Title: Combined CHIR99021 and IFN-gamma stimulation of human bone marrow stromal cells: secreted proteins [1-111 of 223]

Human bone marrow-derived multipotent stromal cells were treated for 24 hours in serum-free medium with both CHIR99021 and IFN-gamma, or left untreated, and the concentrated conditioned media were compared. CHIR99021 blocks GSK3 and thereby activates Wnt/beta-catenin signalling, while IFN-gamma induces immunomodulatory genes such as IDO1. This combined preparation gave the strongest protection of beta cells and blood glucose control when injected into diabetes-prone NOD mice.

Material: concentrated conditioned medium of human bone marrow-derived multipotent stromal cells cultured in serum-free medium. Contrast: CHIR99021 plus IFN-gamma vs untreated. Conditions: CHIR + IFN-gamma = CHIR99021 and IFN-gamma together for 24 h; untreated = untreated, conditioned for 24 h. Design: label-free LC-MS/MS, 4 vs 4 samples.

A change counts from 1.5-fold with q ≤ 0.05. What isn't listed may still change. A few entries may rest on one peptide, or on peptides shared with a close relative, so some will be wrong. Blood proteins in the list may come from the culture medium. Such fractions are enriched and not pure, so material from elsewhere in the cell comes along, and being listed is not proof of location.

Of 3546 proteins compared, 87 were higher and 136 lower in “CHIR + IFN-gamma” than in “untreated”.

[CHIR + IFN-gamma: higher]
Secreted and transmembrane protein 1 (SECTM1) [Q8WVN6]: 28-fold, 2/2 agree, q=0.002; Hyaluronan and proteoglycan link protein 3 (HAPLN3) [Q96S86]: 15-fold, 4/4 agree, q=4e-05; Cathepsin S (CTSS) [P25774]: 7.7-fold, 2/2 agree, q=0.02; C-C motif chemokine 2 (CCL2) [P13500]: 5.5-fold, 4/4 agree, q=0.002; Complement C4-B (C4B) [P0C0L5]: 4.1-fold, 2/2 agree, q=0.01; Beta-1,4-galactosyltransferase 5 (B4GALT5) [O43286]: 4-fold, 4/4 agree, q=0.01; Complement C4-A (C4A/C4B) [P0C0L4]: 3.4-fold, 4/4 agree, q=0.008; Tsukushi (TSKU) [Q8WUA8]: 2.9-fold, 4/4 agree, q=0.01.
Histone H2A type 1 (H2AC11/H2AC18/H2AC20/…) [P0C0S8]: 2.8-fold, 4/4 agree, q=0.01; Glycogen synthase kinase-3 beta (GSK3B/GSK3A) [P49841]: 2.7-fold, 4/4 agree, q=0.01; FAS-associated death domain protein (FADD) [Q13158]: 2.5-fold, 3/3 agree, q=0.05; Histone H1.2 (H1-2/H1-3/H1-4) [P16403]: 2.5-fold, 4/4 agree, q=0.01; Solute carrier family 38 member 10 (SLC38A10) [Q9HBR0]: 2.5-fold, 4/4 agree, q=0.008; Phospholipase A1 member A (PLA1A) [Q53H76]: 2.4-fold, 3/3 agree, q=0.02; Plasma protease C1 inhibitor (SERPING1) [P05155]: 2.4-fold, 4/4 agree, q=0.002; Cysteine-rich secretory protein LCCL domain-containing 2 (CRISPLD2) [Q9H0B8]: 2.4-fold, 4/4 agree, q=0.01.
Histone H3.2 (H3C15/H3-3A/H3C1/…) [Q71DI3]: 2.3-fold, 4/4 agree, q=0.03; Cytosol aminopeptidase (LAP3) [P28838]: 2.3-fold, 4/4 agree, q=0.01; Histone H2B type 2-E (H2BC21/H2BC19P/H2BC11/…) [Q16778]: 2.2-fold, 4/4 agree, q=0.03; Protein FAM3C (FAM3C) [Q92520]: 2.2-fold, 4/4 agree, q=0.002; U6 snRNA-associated Sm-like protein LSm7 (LSM7) [Q9UK45]: 2.2-fold, 3/3 agree, q=0.01; Semaphorin-3A (SEMA3A) [Q14563]: 2.2-fold, 3/3 agree, q=0.04; Ubiquitin/ISG15-conjugating enzyme E2 L6 (UBE2L6) [O14933]: 2.1-fold, 4/4 agree, q=0.03; Protein DEK (DEK) [P35659]: 2.1-fold, 4/4 agree, q=0.02.
Histone H4 (H4C1) [P62805]: 2-fold, 4/4 agree, q=0.03; Guanylate-binding protein 1 (GBP1/GBP2) [P32455]: 2-fold, 4/4 agree, q=0.01; Heat shock-related 70 kDa protein 2 (HSPA2) [P54652]: 2-fold, 4/4 agree, q=0.007; Histone H2B type 1-D (H2BC5/H2BC13/H2BC21/…) [P58876]: 2-fold, 4/4 agree, q=0.04; Tryptophan--tRNA ligase, cytoplasmic (WARS1) [P23381]: 2-fold, 4/4 agree, q=0.02; Procathepsin L (CTSL) [P07711]: 2-fold, 4/4 agree, q=0.008; N(6)-adenine-specific methyltransferase METTL4 (METTL4) [Q8N3J2]: 1.9-fold, 3/3 agree, q=0.04; F-box only protein 22 (FBXO22) [Q8NEZ5]: 1.9-fold, 4/4 agree, q=0.03.
Proprotein convertase subtilisin/kexin type 5 (PCSK5) [Q92824]: 1.9-fold, 4/4 agree, q=0.02; Replication protein A 70 kDa DNA-binding subunit (RPA1) [P27694]: 1.9-fold, 4/4 agree, q=0.03; Multifunctional methyltransferase subunit TRM112-like protein (TRMT112) [Q9UI30]: 1.9-fold, 4/4 agree, q=0.05; Large ribosomal subunit protein eL19 (RPL19) [P84098]: 1.9-fold, 4/4 agree, q=0.01; Tax1-binding protein 3 (TAX1BP3) [O14907]: 1.9-fold, 4/4 agree, q=0.008; GMP synthase [glutamine-hydrolyzing] (GMPS) [P49915]: 1.8-fold, 4/4 agree, q=0.04; Dipeptidyl peptidase 1 (CTSC) [P53634]: 1.8-fold, 4/4 agree, q=0.008; ATP-binding cassette sub-family F member 1 (ABCF1) [Q8NE71]: 1.8-fold, 4/4 agree, q=0.05.
Aflatoxin B1 aldehyde reductase member 2 (AKR7A2) [O43488]: 1.8-fold, 4/4 agree, q=0.04; Probable ATP-dependent RNA helicase DDX17 (DDX17) [Q92841]: 1.8-fold, 4/4 agree, q=0.05; Macrophage colony-stimulating factor 1 (CSF1) [P09603]: 1.8-fold, 4/4 agree, q=0.009; Peptidyl-prolyl cis-trans isomerase H (PPIH) [O43447]: 1.8-fold, 4/4 agree, q=0.02; Interleukin-6 (IL6) [P05231]: 1.8-fold, 4/4 agree, q=0.02; Leucine-rich repeat-containing protein 40 (LRRC40) [Q9H9A6]: 1.8-fold, 4/4 agree, q=0.05; Protein canopy homolog 4 (CNPY4) [Q8N129]: 1.7-fold, 4/4 agree, q=0.01; Nicotinamide N-methyltransferase (NNMT) [P40261]: 1.7-fold, 4/4 agree, q=0.04.
Replication protein A 14 kDa subunit (RPA3) [P35244]: 1.7-fold, 4/4 agree, q=0.04; DNA-directed RNA polymerases I, II, and III subunit RPABC1 (POLR2E) [P19388]: 1.7-fold, 4/4 agree, q=0.03; Mth938 domain-containing protein (AAMDC) [Q9H7C9]: 1.7-fold, 4/4 agree, q=0.02; Tubulin alpha chain-like 3 (TUBAL3) [A6NHL2]: 1.7-fold, 4/4 agree, q=0.05.

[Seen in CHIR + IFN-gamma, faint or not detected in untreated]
Indoleamine 2,3-dioxygenase 1 (IDO1) [P14902]: 4/4 replicates; C-X-C motif chemokine 9 (CXCL9) [Q07325]: 4/4 replicates; Interleukin-18-binding protein (IL18BP) [O95998]: 4/4 replicates; Extended synaptotagmin-2 (ESYT2) [A0FGR8]: 4/4 replicates; Guanylate-binding protein 2 (GBP2) [P32456]: 4/4 replicates; Fractalkine (CX3CL1) [P78423]: 4/4 replicates; C-C motif chemokine 7 (CCL7) [P80098]: 4/4 replicates.

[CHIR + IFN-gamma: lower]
Transmembrane 4 L6 family member 1 (TM4SF1) [P30408]: 4.4-fold, 3/3 agree, q=0.02; Fibroblast growth factor 7 (FGF7) [P21781]: 4-fold, 3/3 agree, q=0.008; DNA-binding protein RFX8 (RFX8) [Q6ZV50]: 3.6-fold, 4/4 agree, q=0.03; CCN family member 2 (CCN2) [P29279]: 3.3-fold, 4/4 agree, q=0.007; E3 SUMO-protein ligase PIAS4 (PIAS4) [Q8N2W9]: 3.2-fold, 3/3 agree, q=0.008; Tropomodulin-2 (TMOD2) [Q9NZR1]: 3.2-fold, 4/4 agree, q=0.008; Sodium-dependent phosphate transporter 2 (SLC20A2) [Q08357]: 3.1-fold, 3/3 agree, q=0.01; Microfibril-associated glycoprotein 4 (MFAP4) [P55083]: 3.1-fold, 3/3 agree, q=0.01.
Nucleotide-binding oligomerization domain-containing protein 1 (NOD1) [Q9Y239]: 2.7-fold, 4/4 agree, q=0.007; Collagen alpha-1(I) chain (COL1A1) [P02452]: 2.7-fold, 4/4 agree, q=0.004; Angiopoietin-related protein 6 (ANGPTL6/ANGPTL2) [Q8NI99]: 2.7-fold, 4/4 agree, q=0.01; Nidogen-2 (NID2) [Q14112]: 2.6-fold, 4/4 agree, q=0.004; Collagen alpha-1(III) chain (COL3A1) [P02461]: 2.6-fold, 4/4 agree, q=0.007; von Willebrand factor A domain-containing protein 1 (VWA1) [Q6PCB0]: 2.6-fold, 4/4 agree, q=0.01; Alpha-1-antichymotrypsin (SERPINA3) [P01011]: 2.5-fold, 3/3 agree, q=0.03; Matrix Gla protein (MGP) [P08493]: 2.5-fold, 4/4 agree, q=0.01.
Junction plakoglobin (JUP) [P14923]: 2.5-fold, 3/3 agree, q=0.05; Hemicentin-1 (HMCN1) [Q96RW7]: 2.5-fold, 4/4 agree, q=0.004; Fibroblast growth factor receptor 1 (FGFR1) [P11362]: 2.4-fold, 3/3 agree, q=0.04; Extracellular matrix protein 2 (ECM2) [O94769]: 2.4-fold, 3/3 agree, q=0.03; Sushi, von Willebrand factor type A, EGF and pentraxin domain-containing protein 1 (SVEP1) [Q4LDE5]: 2.4-fold, 4/4 agree, q=0.008; Collagen alpha-1(XIV) chain (COL14A1) [Q05707]: 2.4-fold, 4/4 agree, q=0.007; SPARC-related modular calcium-binding protein 1 (SMOC1) [Q9H4F8]: 2.3-fold, 4/4 agree, q=0.04; Urokinase-type plasminogen activator (PLAU) [P00749]: 2.3-fold, 4/4 agree, q=0.009.
Phospholipid scramblase 3 (PLSCR3) [Q9NRY6]: 2.3-fold, 4/4 agree, q=0.008; Fibromodulin (FMOD) [Q06828]: 2.2-fold, 4/4 agree, q=0.05; Carbohydrate sulfotransferase 12 (CHST12) [Q9NRB3]: 2.2-fold, 3/3 agree, q=0.04; Cerebral cavernous malformations 2 protein (CCM2) [Q9BSQ5]: 2.1-fold, 4/4 agree, q=0.03; Unconventional myosin-Vb (MYO5B) [Q9ULV0]: 2.1-fold, 4/4 agree, q=0.03; Zinc finger protein 565 (ZNF565) [Q8N9K5]: 2.1-fold, 4/4 agree, q=0.03; Soluble scavenger receptor cysteine-rich domain-containing protein SSC5D (SSC5D) [A1L4H1]: 2.1-fold, 4/4 agree, q=0.008; Integrin alpha-4 (ITGA4) [P13612]: 2.1-fold, 4/4 agree, q=0.02.
Protein cornichon homolog 4 (CNIH4) [Q9P003]: 2-fold, 3/3 agree, q=0.04; Laminin subunit alpha-3 (LAMA3) [Q16787]: 2-fold, 4/4 agree, q=0.02; Prostaglandin-H2 D-isomerase (PTGDS) [P41222]: 2-fold, 4/4 agree, q=0.01; Neurotrophic factor BDNF precursor form (BDNF) [P23560]: 2-fold, 4/4 agree, q=0.02; Peroxidasin homolog (PXDN) [Q92626]: 2-fold, 4/4 agree, q=0.008; Collagen alpha-2(I) chain (COL1A2) [P08123]: 2-fold, 4/4 agree, q=0.007; Stromal cell-derived factor 1 (CXCL12) [P48061]: 2-fold, 4/4 agree, q=0.05; Carboxypeptidase E (CPE) [P16870]: 2-fold, 4/4 agree, q=0.03.
Pentraxin-related protein PTX3 (PTX3) [P26022]: 2-fold, 4/4 agree, q=0.01; Beta-1,4-glucuronyltransferase 1 (B4GAT1) [O43505]: 1.9-fold, 4/4 agree, q=0.01; Procollagen C-endopeptidase enhancer 1 (PCOLCE) [Q15113]: 1.9-fold, 4/4 agree, q=0.01; Agrin (AGRN) [O00468]: 1.9-fold, 4/4 agree, q=0.01; Nidogen-1 (NID1) [P14543]: 1.9-fold, 4/4 agree, q=0.01; Biotinidase (BTD) [P43251]: 1.9-fold, 4/4 agree, q=0.007; Fibronectin (FN1) [P02751]: 1.9-fold, 4/4 agree, q=0.007; EMILIN-1 (EMILIN1) [Q9Y6C2]: 1.9-fold, 4/4 agree, q=0.02.
Pappalysin-1 (PAPPA) [Q13219]: 1.9-fold, 4/4 agree, q=0.02; Thrombospondin-2 (THBS2) [P35442]: 1.9-fold, 4/4 agree, q=0.008; Sushi, nidogen and EGF-like domain-containing protein 1 (SNED1) [Q8TER0]: 1.9-fold, 4/4 agree, q=0.04; EGF-containing fibulin-like extracellular matrix protein 2 (EFEMP2) [O95967]: 1.9-fold, 4/4 agree, q=0.04.

Interferon-induced proteins such as IDO1, CXCL9, CCL7, GBP1/2, cathepsin S, SECTM1 and the ISG15-conjugating enzyme UBE2L6 rise, together with histones and GSK3. Many matrix and fibrosis-related proteins fall, including CCN2, collagens I, III, V and XIV, lumican, fibromodulin, matrix Gla protein and urokinase. The histones most likely come from damaged cells rather than secretion.